# Neurospora crassa NCU02056 Salicylaldehyde dehydrogenase

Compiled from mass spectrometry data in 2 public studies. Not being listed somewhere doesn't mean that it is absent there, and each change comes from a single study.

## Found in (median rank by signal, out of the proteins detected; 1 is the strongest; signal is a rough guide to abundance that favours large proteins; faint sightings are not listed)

  cultured cells	rank 1400 of 2800 (1 study)
  conidia	rank 1700 of 3600 (1 study)
  mycelium	rank 1800 of 3600 (1 study)